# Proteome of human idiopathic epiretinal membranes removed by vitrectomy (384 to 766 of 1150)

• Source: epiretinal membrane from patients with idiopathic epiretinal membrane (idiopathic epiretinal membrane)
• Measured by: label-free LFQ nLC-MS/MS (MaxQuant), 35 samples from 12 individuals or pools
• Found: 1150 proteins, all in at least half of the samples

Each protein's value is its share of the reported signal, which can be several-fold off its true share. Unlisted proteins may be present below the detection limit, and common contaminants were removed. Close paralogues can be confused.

| rank | gene | abundance (ppm) |
| --- | --- | --- |
| 384 | PSME1 | 170 |
| 385 | NCCRP1 | 170 |
| 386 | AK1 | 170 |
| 387 | SLURP1 | 170 |
| 388 | MT-CO2 | 170 |
| 389 | TLN2 | 170 |
| 390 | PRSS35 | 170 |
| 391 | BANF1 | 170 |
| 392 | CNMD | 170 |
| 393 | S100B | 160 |
| 394 | SLC25A5 | 160 |
| 395 | HNRNPH2 | 160 |
| 396 | LAMP1 | 160 |
| 397 | CNP | 160 |
| 398 | ITGA3 | 160 |
| 399 | EEF1G | 160 |
| 400 | PHB1 | 160 |
| 401 | EPHX1 | 160 |
| 402 | GNAS | 160 |
| 403 | PPP2R1A | 160 |
| 404 | GNG7 | 160 |
| 405 | TRPM7 | 160 |
| 406 | CALD1 | 160 |
| 407 | DYNC1H1 | 150 |
| 408 | THSD7A | 150 |
| 409 | ERLIN2 | 150 |
| 410 | ENDOD1 | 150 |
| 411 | EFEMP1 | 150 |
| 412 | HNRNPC/HNRNPCL4/HNRNPCL1/… | 150 |
| 413 | DCTN2 | 150 |
| 414 | SLC44A2 | 150 |
| 415 | DSTN | 150 |
| 416 | PKP1 | 150 |
| 417 | SLC3A2 | 150 |
| 418 | PGRMC1 | 150 |
| 419 | HLA-B | 140 |
| 420 | CCT2 | 140 |
| 421 | NT5E | 140 |
| 422 | ABHD14B | 140 |
| 423 | GOT2 | 140 |
| 424 | DDOST | 140 |
| 425 | RHOA | 140 |
| 426 | RAB2A/RAB2B | 140 |
| 427 | ERP29 | 140 |
| 428 | PSMD8 | 140 |
| 429 | CCT8 | 140 |
| 430 | LMNB2 | 140 |
| 431 | UTRN | 140 |
| 432 | PGM2 | 140 |
| 433 | ICAM1 | 140 |
| 434 | NAP1L1 | 140 |
| 435 | ANXA3 | 140 |
| 436 | POF1B | 130 |
| 437 | PFKL | 130 |
| 438 | RTN3 | 130 |
| 439 | PPP1CB | 130 |
| 440 | PLS3 | 130 |
| 441 | IGKV3-20 | 130 |
| 442 | FGG | 130 |
| 443 | GNG12 | 130 |
| 444 | SFN | 130 |
| 445 | HNRNPA3 | 130 |
| 446 | RPS3 | 130 |
| 447 | PFKM | 130 |
| 448 | PDCD6 | 130 |
| 449 | SLC1A4 | 130 |
| 450 | ECM1 | 130 |
| 451 | NIBAN2 | 130 |
| 452 | PHPT1 | 130 |
| 453 | CCT3 | 120 |
| 454 | ARL6IP5 | 120 |
| 455 | SERPINA3 | 120 |
| 456 | RAN | 120 |
| 457 | MXRA7 | 120 |
| 458 | BST1 | 120 |
| 459 | AP1B1 | 120 |
| 460 | DCN | 120 |
| 461 | GNAO1 | 120 |
| 462 | PSMB1 | 120 |
| 463 | EEF1D | 120 |
| 464 | SCARB2 | 120 |
| 465 | LCP1 | 120 |
| 466 | IDH1 | 120 |
| 467 | CRIP2 | 120 |
| 468 | EPPK1 | 120 |
| 469 | FBXO2 | 120 |
| 470 | ALDH7A1 | 120 |
| 471 | LAMA4 | 120 |
| 472 | PPP2CB/PPP2CA | 120 |
| 473 | TMED10 | 120 |
| 474 | TPT1 | 120 |
| 475 | MAPK1 | 120 |
| 476 | COX6B1 | 120 |
| 477 | CTHRC1 | 120 |
| 478 | TMEM43 | 110 |
| 479 | MARCKSL1 | 110 |
| 480 | UQCRC1 | 110 |
| 481 | PGD | 110 |
| 482 | PCBP1 | 110 |
| 483 | PSMA2 | 110 |
| 484 | VAMP2 | 110 |
| 485 | CKAP4 | 110 |
| 486 | SYNCRIP | 110 |
| 487 | LTBP3 | 110 |
| 488 | PSMA4 | 110 |
| 489 | SERPINA12 | 110 |
| 490 | ARPC4 | 110 |
| 491 | NAPA | 110 |
| 492 | JCHAIN | 110 |
| 493 | APOA2 | 110 |
| 494 | EEF1B2 | 110 |
| 495 | EIF4A1 | 110 |
| 496 | CDH2 | 110 |
| 497 | EIF6 | 110 |
| 498 | SSR1 | 110 |
| 499 | RPN2 | 110 |
| 500 | PCMT1 | 110 |
| 501 | ADH5 | 110 |
| 502 | CD14 | 110 |
| 503 | LMNB1 | 110 |
| 504 | FGB | 110 |
| 505 | SLC25A6 | 110 |
| 506 | HSPA2 | 110 |
| 507 | SERPINB8 | 100 |
| 508 | C4A | 100 |
| 509 | MAP2 | 100 |
| 510 | CPNE3 | 100 |
| 511 | SERPINB1 | 100 |
| 512 | SDCBP | 100 |
| 513 | TMED9 | 100 |
| 514 | CAVIN1 | 100 |
| 515 | SRSF1 | 100 |
| 516 | ERH | 100 |
| 517 | RAB5C | 100 |
| 518 | IGHA2 | 100 |
| 519 | RAB1A | 100 |
| 520 | NES | 100 |
| 521 | YWHAH | 99 |
| 522 | BCAP31 | 99 |
| 523 | SEC22B | 98 |
| 524 | ITM2B | 97 |
| 525 | CPA4 | 97 |
| 526 | DMBT1 | 97 |
| 527 | SNTB1 | 97 |
| 528 | S100A16 | 97 |
| 529 | ATP1A3 | 97 |
| 530 | QDPR | 96 |
| 531 | SUB1 | 96 |
| 532 | COX4I1 | 96 |
| 533 | TALDO1 | 96 |
| 534 | PERP | 95 |
| 535 | COL5A2 | 95 |
| 536 | ATP6V1B2 | 95 |
| 537 | UBE2N | 93 |
| 538 | LAMP2 | 93 |
| 539 | PSMB3 | 92 |
| 540 | PSMB4 | 92 |
| 541 | SRPX2 | 92 |
| 542 | PSME2 | 92 |
| 543 | NPTN | 91 |
| 544 | SCRN1 | 91 |
| 545 | CFL2 | 91 |
| 546 | GPX1 | 91 |
| 547 | ATP5PF | 91 |
| 548 | SERPINF1 | 91 |
| 549 | GGT5 | 91 |
| 550 | HSPB6 | 90 |
| 551 | ATP2A2 | 90 |
| 552 | S100A4 | 89 |
| 553 | KRT8 | 89 |
| 554 | CCT5 | 89 |
| 555 | AKR1A1 | 88 |
| 556 | DDX39B/DDX39A | 87 |
| 557 | SSR4 | 87 |
| 558 | EPS8 | 87 |
| 559 | PFN2 | 86 |
| 560 | ASPH | 86 |
| 561 | TUBA4A | 86 |
| 562 | SAG | 86 |
| 563 | ACTR2 | 85 |
| 564 | ORM1 | 85 |
| 565 | VAT1L | 85 |
| 566 | RAB5B | 85 |
| 567 | LAMB1 | 85 |
| 568 | RPL12 | 84 |
| 569 | UCHL1 | 84 |
| 570 | BLVRB | 84 |
| 571 | PYGB | 84 |
| 572 | MFAP2 | 84 |
| 573 | ALDH2 | 84 |
| 574 | GBP1/GBP3 | 83 |
| 575 | NHERF1 | 83 |
| 576 | EPDR1 | 82 |
| 577 | SELENBP1 | 82 |
| 578 | RPLP0/RPLP0P6 | 82 |
| 579 | C1QTNF5 | 82 |
| 580 | LAP3 | 81 |
| 581 | HNRNPL | 81 |
| 582 | MOXD1 | 80 |
| 583 | LMAN2 | 80 |
| 584 | NSFL1C | 80 |
| 585 | SRPX | 79 |
| 586 | CALU | 79 |
| 587 | AP2A1 | 79 |
| 588 | SERPINH1 | 78 |
| 589 | HNRNPM | 78 |
| 590 | TYMP | 78 |
| 591 | HNRNPH1 | 78 |
| 592 | ATP1B1 | 78 |
| 593 | FBLN1 | 78 |
| 594 | VAT1 | 77 |
| 595 | NDRG1 | 77 |
| 596 | RPS10 | 77 |
| 597 | HPRT1 | 77 |
| 598 | HINT1 | 77 |
| 599 | TMEM205 | 76 |
| 600 | CAPN2 | 75 |
| 601 | EIF5A/EIF5AL1/EIF5A2 | 74 |
| 602 | PRKAR2A | 74 |
| 603 | ALOX5AP | 73 |
| 604 | HSPA12A | 73 |
| 605 | OTUB1 | 73 |
| 606 | NPEPPS | 73 |
| 607 | ESD | 73 |
| 608 | FKBP2 | 73 |
| 609 | SYPL1 | 72 |
| 610 | MGST3 | 72 |
| 611 | ARPC3 | 71 |
| 612 | DLST | 71 |
| 613 | COL22A1 | 71 |
| 614 | ATP5MK | 71 |
| 615 | CS | 71 |
| 616 | MACROH2A1 | 70 |
| 617 | CD63 | 70 |
| 618 | CCT7 | 70 |
| 619 | PDCD6IP | 70 |
| 620 | RPL11 | 69 |
| 621 | PTMA | 69 |
| 622 | PAICS | 69 |
| 623 | ACTR1A | 69 |
| 624 | EZR | 68 |
| 625 | PRKCA | 68 |
| 626 | ACAT1 | 68 |
| 627 | NDUFS3 | 67 |
| 628 | MLEC | 67 |
| 629 | ECHS1 | 67 |
| 630 | RS1 | 67 |
| 631 | LSAMP | 67 |
| 632 | RPS19 | 67 |
| 633 | HNRNPR | 67 |
| 634 | HNRNPU | 66 |
| 635 | WARS1 | 66 |
| 636 | VAPB | 66 |
| 637 | HNRNPH3 | 66 |
| 638 | COX7A2 | 65 |
| 639 | IGKV2D-28/IGKV2D-40/IGKV2-30 | 65 |
| 640 | NUTF2 | 65 |
| 641 | MGST1 | 64 |
| 642 | HACD3 | 64 |
| 643 | IMMT | 64 |
| 644 | SCGB2A1 | 63 |
| 645 | DPP3 | 63 |
| 646 | GNG2 | 63 |
| 647 | APEH | 63 |
| 648 | KCTD12 | 63 |
| 649 | APRT | 62 |
| 650 | LOXL3 | 62 |
| 651 | NME1 | 62 |
| 652 | ATP6V1A | 61 |
| 653 | LCN2 | 61 |
| 654 | HSD17B12 | 61 |
| 655 | CLEC11A | 61 |
| 656 | SEC13 | 60 |
| 657 | HK1 | 60 |
| 658 | PTPRD | 60 |
| 659 | RNASE7 | 60 |
| 660 | RAB18 | 60 |
| 661 | SH3BGRL | 60 |
| 662 | FKBP1A | 60 |
| 663 | HEXB | 60 |
| 664 | SERPINB7 | 59 |
| 665 | PTGES3 | 59 |
| 666 | CTSZ | 59 |
| 667 | STIP1 | 59 |
| 668 | VDAC3 | 59 |
| 669 | RALA | 58 |
| 670 | MAP4 | 58 |
| 671 | IDH3A | 58 |
| 672 | HSD17B4 | 57 |
| 673 | GLRX | 57 |
| 674 | PGLS | 57 |
| 675 | ACTR1B | 57 |
| 676 | CDC37 | 56 |
| 677 | SF3B3 | 56 |
| 678 | CAMK2D | 56 |
| 679 | HADHA | 56 |
| 680 | CKMT1A | 56 |
| 681 | NDUFV2 | 55 |
| 682 | MYL9 | 55 |
| 683 | CD82 | 55 |
| 684 | ANP32A | 55 |
| 685 | SH3BGRL3 | 55 |
| 686 | DNAH9 | 55 |
| 687 | ACO2 | 55 |
| 688 | ALOXE3 | 55 |
| 689 | SEPTIN9 | 55 |
| 690 | DARS1 | 55 |
| 691 | EIF4A3 | 54 |
| 692 | PSMB6 | 54 |
| 693 | ATP1B2 | 54 |
| 694 | CTSA | 54 |
| 695 | PARVA | 53 |
| 696 | GM2A | 53 |
| 697 | ATP5PB | 53 |
| 698 | PLP2 | 53 |
| 699 | TNMD | 53 |
| 700 | SDHB | 53 |
| 701 | HGF | 53 |
| 702 | GPR37 | 53 |
| 703 | NUDT5 | 52 |
| 704 | TUBB4A | 52 |
| 705 | GPX4 | 52 |
| 706 | RCN1 | 52 |
| 707 | KPNB1 | 52 |
| 708 | NDUFS1 | 52 |
| 709 | CCT6A | 52 |
| 710 | G6PD | 51 |
| 711 | ENO3 | 51 |
| 712 | PSMB5 | 51 |
| 713 | CNPY2 | 51 |
| 714 | GLOD4 | 51 |
| 715 | RPS7 | 51 |
| 716 | PSMC3 | 51 |
| 717 | DYNLRB1/DYNLRB2 | 50 |
| 718 | EIF4H | 50 |
| 719 | F3 | 50 |
| 720 | DAD1 | 49 |
| 721 | PHB2 | 49 |
| 722 | CTNNB1 | 49 |
| 723 | HLA-DPA1 | 49 |
| 724 | ARF6 | 49 |
| 725 | CBX1 | 49 |
| 726 | RAP1A | 48 |
| 727 | ITIH1 | 48 |
| 728 | ATP5ME | 48 |
| 729 | PABPC1 | 48 |
| 730 | RPL30 | 48 |
| 731 | GET3 | 47 |
| 732 | UBE2V2 | 47 |
| 733 | NDUFA4 | 47 |
| 734 | ALAD | 47 |
| 735 | PGM1 | 46 |
| 736 | RPL22 | 46 |
| 737 | ARHGDIB | 46 |
| 738 | ILF2 | 46 |
| 739 | ADIRF | 45 |
| 740 | SLC25A4 | 45 |
| 741 | PURA | 45 |
| 742 | GNAQ | 45 |
| 743 | SNRPD3 | 45 |
| 744 | CMPK1 | 45 |
| 745 | TUFM | 45 |
| 746 | HMGB1 | 45 |
| 747 | NACA | 45 |
| 748 | UQCRC2 | 45 |
| 749 | NPC2 | 44 |
| 750 | IPO5 | 44 |
| 751 | HYOU1 | 44 |
| 752 | VKORC1 | 44 |
| 753 | ERP44 | 44 |
| 754 | RPL23 | 43 |
| 755 | FIS1 | 43 |
| 756 | PHGDH | 43 |
| 757 | GYG1 | 43 |
| 758 | ACP1 | 43 |
| 759 | PALM | 43 |
| 760 | SURF4 | 43 |
| 761 | COL5A1 | 43 |
| 762 | ATL3 | 43 |
| 763 | OCIAD1 | 42 |
| 764 | COL8A2 | 42 |
| 765 | AKR7A2 | 42 |
| 766 | PSMA3 | 42 |